## adhC, NADP-dependent alcohol dehydrogenase C, Mycobacterium tuberculosis

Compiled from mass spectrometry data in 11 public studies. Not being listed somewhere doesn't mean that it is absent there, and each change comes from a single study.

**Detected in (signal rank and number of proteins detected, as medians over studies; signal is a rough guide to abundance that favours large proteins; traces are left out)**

• cultured cells [#220 of 2000 (11 studies, middle half 160 to 350)]

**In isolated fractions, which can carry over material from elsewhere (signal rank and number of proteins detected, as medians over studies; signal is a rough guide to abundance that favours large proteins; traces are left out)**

• cultured cells, culture medium [#64 of 780 (1 study)]

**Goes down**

• zinc-limited vs zinc-replete medium — Mycobacterium tuberculosis H37Rv cultures in Sauton's medium — 3.1× (n=3)